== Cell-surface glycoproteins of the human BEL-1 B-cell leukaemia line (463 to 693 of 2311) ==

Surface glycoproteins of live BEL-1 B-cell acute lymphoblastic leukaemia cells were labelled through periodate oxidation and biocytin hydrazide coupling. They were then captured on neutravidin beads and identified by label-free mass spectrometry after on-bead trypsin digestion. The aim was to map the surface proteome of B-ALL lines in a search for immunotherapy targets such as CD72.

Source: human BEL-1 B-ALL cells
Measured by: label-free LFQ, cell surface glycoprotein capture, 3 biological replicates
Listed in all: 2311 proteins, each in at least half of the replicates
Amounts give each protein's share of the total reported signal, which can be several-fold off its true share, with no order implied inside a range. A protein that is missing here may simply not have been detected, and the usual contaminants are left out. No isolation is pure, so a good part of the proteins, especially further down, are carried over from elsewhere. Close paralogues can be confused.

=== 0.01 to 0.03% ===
Double-stranded RNA-specific adenosine deaminase (ADAR)
Adenylate cyclase type 3 (ADCY3)
Adenylate cyclase type 9 (ADCY9)
Adhesion G protein-coupled receptor A3 (ADGRA3)
Protein ELYS (AHCTF1)
Aminoacyl tRNA synthase complex-interacting multifunctional protein 2 (AIMP2)
Fructose-bisphosphate aldolase A (ALDOA)
Adenine phosphoribosyltransferase (APRT)
Rho GTPase-activating protein 4 (ARHGAP4)
Rho GTPase-activating protein 45 (ARHGAP45)
Rho guanine nucleotide exchange factor 1 (ARHGEF1)
ATPase family AAA domain-containing protein 2 (ATAD2)
Atlastin-3 (ATL3)
Serine-protein kinase ATM (ATM)
Plasma membrane calcium-transporting ATPase 4 (ATP2B4)
Basal cell adhesion molecule (BCAM)
B-cell receptor-associated protein 31 (BCAP31)
Complement component 1 Q subcomponent-binding protein, mitochondrial (C1QBP)
Cell adhesion molecule 4 (CADM4)
Cell cycle and apoptosis regulator protein 2 (CCAR2)
T-complex protein 1 subunit epsilon (CCT5)
T-complex protein 1 subunit zeta (CCT6A)
T-complex protein 1 subunit theta (CCT8)
CD151 antigen (CD151)
CCAAT/enhancer-binding protein zeta (CEBPZ)
Chromosome transmission fidelity protein 18 homolog (CHTF18)
Claudin domain-containing protein 1 (CLDND1)
ATP-dependent clpX-like chaperone, mitochondrial (CLPX)
CCR4-NOT transcription complex subunit 1 (CNOT1)
Coatomer subunit gamma-2 (COPG2)
Atypical kinase COQ8A, mitochondrial (COQ8A)
Coronin-1A (CORO1A)
Cytochrome c oxidase subunit 4 isoform 1, mitochondrial (COX4I1)
Cytochrome c oxidase subunit 5A, mitochondrial (COX5A)
Carnitine O-palmitoyltransferase 1, liver isoform (CPT1A)
ATP-dependent RNA helicase DDX18 (DDX18)
ATP-dependent RNA helicase DDX19A (DDX19A)
ATP-dependent RNA helicase DDX54 (DDX54)
Dimethyladenosine transferase (DIMT1)
DnaJ homolog subfamily A member 1 (DNAJA1)
DNA (cytosine-5)-methyltransferase 1 (DNMT1)
Transcription factor COE1 (EBF1/EBF3)
Delta(3,5)-Delta(2,4)-dienoyl-CoA isomerase, mitochondrial (ECH1)
EF-hand domain-containing protein D2 (EFHD2)
Eukaryotic translation initiation factor 3 subunit B (EIF3B)
Eukaryotic translation initiation factor 3 subunit C (EIF3C/EIF3CL)
Eukaryotic translation initiation factor 3 subunit E (EIF3E)
Emerin (EMD)
Endoplasmic reticulum aminopeptidase 1 (ERAP1)
Endoplasmic reticulum aminopeptidase 2 (ERAP2)
Endoplasmic reticulum-Golgi intermediate compartment protein 1 (ERGIC1)
Extended synaptotagmin-1 (ESYT1)
Acyl-CoA 6-desaturase (FADS2)
Fanconi anemia group I protein (FANCI)
Choline/ethanolamine transporter FLVCR1 (FLVCR1)
Glucose-6-phosphate 1-dehydrogenase (G6PD)
Trifunctional purine biosynthetic protein adenosine-3 (GART)
Glutamine--fructose-6-phosphate aminotransferase [isomerizing] 1 (GFPT1)
Gamma-glutamyl hydrolase (GGH)
Guanine nucleotide-binding protein G(s) subunit alpha isoforms short (GNAS)
Guanine nucleotide-binding protein-like 3 (GNL3)
Histone H1.5 (H1-5)
Very-long-chain (3R)-3-hydroxyacyl-CoA dehydratase 3 (HACD3)
Histone deacetylase 1 (HDAC1)
HEAT repeat-containing protein 1 (HEATR1)
HLA class I histocompatibility antigen, C alpha chain (HLA-C)
High mobility group protein B1 (HMGB1)
Heterogeneous nuclear ribonucleoprotein D0 (HNRNPD)
Heterogeneous nuclear ribonucleoprotein H2 (HNRNPH2)
Heterogeneous nuclear ribonucleoprotein R (HNRNPR)
Heterogeneous nuclear ribonucleoprotein U-like protein 1 (HNRNPUL1)
Very-long-chain 3-oxoacyl-CoA reductase (HSD17B12)
10 kDa heat shock protein, mitochondrial (HSPE1)
ICOS ligand (ICOSLG)
Isocitrate dehydrogenase [NAD] subunit beta, mitochondrial (IDH3B)
Immunoglobulin superfamily member 3 (IGSF3)
Interleukin-10 receptor subunit beta (IL10RB)
Interleukin-17 receptor A (IL17RA)
Interleukin enhancer-binding factor 2 (ILF2)
Importin-5 (IPO5)
Importin-7 (IPO7)
Tyrosine-protein kinase JAK1 (JAK1)
Plastin-2 (LCP1)
Galectin-3-binding protein (LGALS3BP)
Vesicular integral-membrane protein VIP36 (LMAN2)
Lon protease homolog, mitochondrial (LONP1)
Putative RNA-binding protein Luc7-like 2 (LUC7L2)
Tyrosine-protein kinase Lyn (LYN)
Cation-dependent mannose-6-phosphate receptor (M6PR)
Core histone macro-H2A.1 (MACROH2A1)
Dual specificity mitogen-activated protein kinase kinase 2 (MAP2K2)
Microtubule-associated protein RP/EB family member 2 (MAPRE2)
E3 ubiquitin-protein ligase MGRN1 (MGRN1)
55 kDa erythrocyte membrane protein (MPP1)
Small ribosomal subunit protein uS5m (MRPS5)
DNA mismatch repair protein Msh6 (MSH6)
Cytochrome c oxidase subunit 2 (MT-CO2)
Mitochondrial carrier homolog 2 (MTCH2)
Myosin-10 (MYH10)
Myosin light polypeptide 6 (MYL6)
Myogenesis-regulating glycosidase (MYORG)
NAD kinase 2, mitochondrial (NADK2)
Condensin complex subunit 2 (NCAPH)
BOS complex subunit NCLN (NCLN)
Nicastrin (NCSTN)
NADH dehydrogenase [ubiquinone] 1 alpha subcomplex subunit 10, mitochondrial (NDUFA10)
NADH dehydrogenase [ubiquinone] iron-sulfur protein 2, mitochondrial (NDUFS2)
NADH dehydrogenase [ubiquinone] iron-sulfur protein 3, mitochondrial (NDUFS3)
Neuroligin-4, X-linked (NLGN4X/NLGN4Y)
BOS complex subunit NOMO2 (NOMO2/NOMO3)
Neurogenic locus notch homolog protein 1 (NOTCH1)
Vesicle-fusing ATPase (NSF)
Nuclear pore complex protein Nup107 (NUP107)
Nuclear pore complex protein Nup160 (NUP160)
Nuclear pore complex protein Nup214 (NUP214)
Nuclear pore complex protein Nup98-Nup96 (NUP98)
Calcium release-activated calcium channel protein 1 (ORAI1)
P2X purinoceptor 7 (P2RX7)
Pannexin-1 (PANX1)
Protein polybromo-1 (PBRM1)
Poly(rC)-binding protein 2 (PCBP2)
Protein-L-isoaspartate(D-aspartate) O-methyltransferase (PCMT1)
Proliferating cell nuclear antigen (PCNA)
Pyruvate dehydrogenase E1 component subunit beta, mitochondrial (PDHB)
Proline-, glutamic acid- and leucine-rich protein 1 (PELP1)
Pescadillo homolog (PES1)
ATP-dependent 6-phosphofructokinase, muscle type (PFKM)
Phosphoinositide 3-kinase adapter protein 1 (PIK3AP1)
Plexin-A3 (PLXNA3)
Podocalyxin (PODXL)
DNA-directed RNA polymerase II subunit RPB1 (POLR2A)
DNA-directed RNA polymerase II subunit RPB2 (POLR2B)
Serine/threonine-protein phosphatase 2A 65 kDa regulatory subunit A alpha isoform (PPP2R1A)
Thioredoxin-dependent peroxide reductase, mitochondrial (PRDX3)
Peroxiredoxin-6 (PRDX6)
Major prion protein (PRNP)
Pre-mRNA-processing factor 19 (PRPF19)
U4/U6 small nuclear ribonucleoprotein Prp31 (PRPF31)
26S proteasome regulatory subunit 7 (PSMC2)
26S proteasome regulatory subunit 6B (PSMC4)
26S proteasome regulatory subunit 8 (PSMC5)
26S proteasome non-ATPase regulatory subunit 2 (PSMD2)
Polypyrimidine tract-binding protein 1 (PTBP1)
Pumilio homolog 3 (PUM3)
Ras-related protein Rab-10 (RAB10)
Ras-related protein Rab-2A (RAB2A)
Ras-related protein Rab-6A (RAB6A/RAB6B)
Ras-related protein Rab-7a (RAB7A)
Ras-related protein Rab-8A (RAB8A)
RNA-binding protein Raly (RALY)
Ras-related protein Rap-1A (RAP1A)
RNA-binding protein 25 (RBM25)
Protein RCC2 (RCC2)
Reticulocalbin-2 (RCN2)
Replication factor C subunit 1 (RFC1)
E3 ubiquitin-protein ligase RNF149 (RNF149)
E3 ubiquitin-protein ligase RNF213 (RNF213)
Ribosomal protein eL22-like (RPL22L1)
Large ribosomal subunit protein eL31 (RPL31)
Large ribosomal subunit protein eL42 (RPL36A)
Ribosomal protein eL42-like (RPL36AL)
Small ribosomal subunit protein eS17 (RPS17)
Ribosomal protein eS27-like (RPS27L)
Small ribosomal subunit protein uS2 (RPSA)
RRP12-like protein (RRP12)
Ribosomal RNA processing protein 1 homolog B (RRP1B)
Runt-related transcription factor 1 (RUNX1)
RuvB-like 1 (RUVBL1)
RuvB-like 2 (RUVBL2)
Secretory carrier-associated membrane protein 3 (SCAMP3)
Signal peptidase complex catalytic subunit SEC11A (SEC11A)
Protein transport protein Sec61 subunit alpha isoform 1 (SEC61A1)
Semaphorin-4B (SEMA4B)
Septin-1 (SEPTIN1)
Septin-9 (SEPTIN9)
Serpin H1 (SERPINH1)
Splicing factor 3B subunit 3 (SF3B3)
Splicing factor, proline- and glutamine-rich (SFPQ)
Sideroflexin-1 (SFXN1)
Sodium-dependent phosphate transporter 1 (SLC20A1)
Mitochondrial dicarboxylate carrier (SLC25A10)
Electrogenic aspartate/glutamate antiporter SLC25A13, mitochondrial (SLC25A13)
Solute carrier family 2, facilitated glucose transporter member 5 (SLC2A5)
Sodium-coupled neutral amino acid symporter 1 (SLC38A1)
Zinc transporter ZIP6 (SLC39A6)
Sodium-dependent multivitamin transporter (SLC5A6)
Sodium- and chloride-dependent taurine transporter (SLC6A6)
High affinity cationic amino acid transporter 1 (SLC7A1)
SWI/SNF-related matrix-associated actin-dependent regulator of chromatin subfamily A member 4 (SMARCA4)
SWI/SNF-related matrix-associated actin-dependent regulator of chromatin subfamily D member 2 (SMARCD2)
Structural maintenance of chromosomes flexible hinge domain-containing protein 1 (SMCHD1)
Staphylococcal nuclease domain-containing protein 1 (SND1)
U1 small nuclear ribonucleoprotein 70 kDa (SNRNP70)
Protein SON (SON)
Spectrin alpha chain, non-erythrocytic 1 (SPTAN1)
Spectrin beta chain, non-erythrocytic 1 (SPTBN1)
Signal recognition particle subunit SRP68 (SRP68)
Serine/arginine repetitive matrix protein 1 (SRRM1)
Translocon-associated protein subunit alpha (SSR1)
FACT complex subunit SSRP1 (SSRP1)
SUN domain-containing protein 2 (SUN2)
Tyrosine-protein kinase SYK (SYK)
Synaptotagmin-1 (SYT1)
Testis-expressed protein 10 (TEX10)
Transcription factor A, mitochondrial (TFAM)
THO complex subunit 2 (THOC2)
Talin-1 (TLN1)
Transmembrane 9 superfamily member 3 (TM9SF3)
Transmembrane channel-like protein 8 (TMC8)
Transmembrane protein 33 (TMEM33)
Sigma intracellular receptor 2 (TMEM97)
Lamina-associated polypeptide 2, isoform alpha (TMPO)
Transportin-1 (TNPO1)
Transportin-3 (TNPO3)
Nucleoprotein TPR (TPR)
tRNA methyltransferase 10 homolog C (TRMT10C)
Transient receptor potential cation channel subfamily M member 7 (TRPM7)
Tubulin gamma-1 chain (TUBG1/TUBG2)
Splicing factor U2AF 35 kDa subunit (U2AF1)
Ubiquitin-like modifier-activating enzyme 1 (UBA1)
E3 ubiquitin-protein ligase UBR4 (UBR4)
E3 UFM1-protein ligase 1 (UFL1)
Proto-oncogene vav (VAV1)
Transitional endoplasmic reticulum ATPase (VCP)
Exportin-7 (XPO7)
Exportin-T (XPOT)
14-3-3 protein zeta/delta (YWHAZ)
Zinc finger CCCH-type antiviral protein 1 (ZC3HAV1)
DBIRD complex subunit ZNF326 (ZNF326)
Zinc finger protein 512 (ZNF512)
Zinc finger protein 813 (ZNF813)